Title: Escherichia coli MG1655 lacking the CP4-57 prophage compared with wild type

Whole-cell proteomes of Escherichia coli MG1655 and a mutant deleted for the CP4-57 cryptic prophage were compared after growth in LB at 37 °C to mid-log phase. CP4-57 is integrated next to ssrA, the gene for tmRNA that drives trans-translation, the main system for freeing ribosomes stalled on mRNAs without a stop codon. The study ties excision of this prophage to a switch in the primary ribosome rescue pathway.

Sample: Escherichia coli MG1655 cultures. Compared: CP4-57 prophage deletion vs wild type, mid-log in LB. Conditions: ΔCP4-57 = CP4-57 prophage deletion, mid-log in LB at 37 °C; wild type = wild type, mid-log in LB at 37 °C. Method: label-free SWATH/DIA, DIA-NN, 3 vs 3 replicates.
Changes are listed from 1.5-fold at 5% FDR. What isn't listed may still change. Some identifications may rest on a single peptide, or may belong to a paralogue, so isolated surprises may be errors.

Of 1774 proteins compared, 46 were higher and 42 lower in “ΔCP4-57” than in “wild type”.

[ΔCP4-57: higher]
gatD (Galactitol 1-phosphate 5-dehydrogenase): 3.6-fold; ydbK (Probable pyruvate-flavodoxin oxidoreductase): 2.4-fold; yfdH (Prophage bactoprenol glucosyl transferase homolog): 2.3-fold; mcrB (Type IV methyl-directed restriction enzyme EcoKMcrB subunit): 2.2-fold; ygaP (Thiosulfate sulfurtransferase YgaP): 1.9-fold; srlE (PTS system glucitol/sorbitol-specific EIIB component): 1.9-fold; ygiM (Uncharacterized protein YgiM): 1.9-fold; gnsA/gnsB (Protein GnsA): 1.9-fold; dnaJ (Chaperone protein DnaJ): 1.9-fold; srlD (Sorbitol-6-phosphate 2-dehydrogenase): 1.8-fold; cyaA (Adenylate cyclase): 1.8-fold; evgA (DNA-binding transcriptional activator EvgA): 1.8-fold; yfeY (Uncharacterized protein YfeY): 1.8-fold; yagU (Inner membrane protein YagU): 1.8-fold; degP (Periplasmic serine endoprotease DegP): 1.7-fold; dnaK (Chaperone protein DnaK): 1.7-fold; fumC (Fumarate hydratase class II): 1.7-fold; ynfB (UPF0482 protein YnfB): 1.7-fold; yebY (Uncharacterized protein YebY): 1.7-fold; yffB (Protein YffB): 1.7-fold; hslO (33 kDa chaperonin): 1.7-fold; ycjF (UPF0283 membrane protein YcjF): 1.7-fold; gabD (Succinate-semialdehyde dehydrogenase [NADP(+)] GabD): 1.6-fold; waaY (Lipopolysaccharide core heptose(II) kinase WaaY): 1.6-fold; pspB (Phage shock protein B): 1.6-fold; maa (Maltose O-acetyltransferase): 1.6-fold; lacZ (Beta-galactosidase): 1.6-fold; htpG (Chaperone protein HtpG): 1.6-fold; holE (DNA polymerase III subunit theta): 1.6-fold.
trkG/clpB (Trk system potassium uptake protein TrkG): 1.6-fold; pstS (Phosphate-binding protein PstS): 1.6-fold; ybjX (Uncharacterized protein YbjX): 1.6-fold; fpr (Flavodoxin/ferredoxin--NADP reductase): 1.6-fold; speE (Polyamine aminopropyltransferase): 1.6-fold; grpE (Protein GrpE): 1.5-fold; srlB (PTS system glucitol/sorbitol-specific EIIA component): 1.5-fold; yaeQ (Uncharacterized protein YaeQ): 1.5-fold; ghrA (Glyoxylate/hydroxypyruvate reductase A): 1.5-fold; groEL (Chaperonin GroEL): 1.5-fold; secE (Protein translocase subunit SecE): 1.5-fold; clpB (Chaperone protein ClpB): 1.5-fold; nfuA (Fe/S biogenesis protein NfuA): 1.5-fold.

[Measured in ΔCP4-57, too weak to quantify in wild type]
nmpC (Putative outer membrane porin protein NmpC): 3/3 replicates; rclB (Uncharacterized protein RclB): 3/3 replicates; fxsA (UPF0716 protein FxsA): 3/3 replicates; hspQ (Heat shock protein HspQ): 3/3 replicates.

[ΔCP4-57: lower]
narG (Respiratory nitrate reductase 1 alpha chain): 6.4-fold; garD (Galactarate dehydratase (L-threo-forming)): 5.8-fold; narH/narY (Respiratory nitrate reductase 1 beta chain): 5.3-fold; gadA/gadB (Glutamate decarboxylase alpha): 4.6-fold; ansB (L-asparaginase 2): 4.3-fold; nirB (Nitrite reductase (NADH) large subunit): 3.1-fold; ilvC (Ketol-acid reductoisomerase (NADP(+))): 2.6-fold; garR (2-hydroxy-3-oxopropionate reductase): 2.5-fold; ompF (Outer membrane porin F): 2.5-fold; fecA (Fe(3+) dicitrate transport protein FecA): 2.5-fold; grcA (Autonomous glycyl radical cofactor): 2.4-fold; fecB (Fe(3+) dicitrate-binding periplasmic protein FecB): 2.3-fold; ycaC (Probable hydrolase YcaC): 2-fold; nuoN (NADH-quinone oxidoreductase subunit N): 2-fold.
metE (5-methyltetrahydropteroyltriglutamate--homocysteine methyltransferase): 2-fold; slp (Outer membrane protein Slp): 1.9-fold; napA (Periplasmic nitrate reductase): 1.9-fold; ykgG (Uncharacterized protein YkgG): 1.8-fold; glpA (Anaerobic glycerol-3-phosphate dehydrogenase subunit A): 1.7-fold; ibpB (Small heat shock protein IbpB): 1.7-fold; guaC (GMP reductase): 1.7-fold; ydeN (Uncharacterized sulfatase YdeN): 1.7-fold; ynjE (Thiosulfate sulfurtransferase YnjE): 1.7-fold; nupG (Nucleoside permease NupG): 1.6-fold; plaP (Low-affinity putrescine importer PlaP): 1.6-fold; hypB (Hydrogenase maturation factor HypB): 1.6-fold; glpB (Anaerobic glycerol-3-phosphate dehydrogenase subunit B): 1.6-fold; mtlA (PTS system mannitol-specific EIICBA component): 1.6-fold.
ygjR (Uncharacterized oxidoreductase YgjR): 1.6-fold; nrdD (Anaerobic ribonucleoside-triphosphate reductase): 1.6-fold; envZ (Sensor histidine kinase EnvZ): 1.6-fold; glpQ (Glycerophosphodiester phosphodiesterase, periplasmic): 1.6-fold; flgM (Negative regulator of flagellin synthesis): 1.6-fold; ompC (Outer membrane porin C): 1.5-fold; pepE (Peptidase E): 1.5-fold; ilvB (Acetolactate synthase isozyme 1 large subunit): 1.5-fold; lamB (Maltoporin): 1.5-fold; fimA (Type-1 fimbrial protein, A chain): 1.5-fold; glpF (Glycerol uptake facilitator protein): 1.5-fold.

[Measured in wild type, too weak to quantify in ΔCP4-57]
rnlA (mRNA endoribonuclease toxin LS): 3/3 replicates; narK (Nitrate/nitrite antiporter NarK): 3/3 replicates; ykgF (Uncharacterized electron transport protein YkgF): 3/3 replicates.

Several heat shock chaperones and proteases rise (DnaK, DnaJ, GroEL, HtpG, HslO, DegP, with HspQ detected only in the mutant), a pattern consistent with more misfolded or incomplete proteins when tmRNA-based rescue is impaired, though the small heat shock protein IbpB falls. Much the same set of changes is seen in strains lacking ssrA itself, supporting a link between the prophage deletion and tmRNA function. Nitrate and nitrite reductases, which fall strongly, respond to oxygen availability, so part of their change may reflect culture aeration.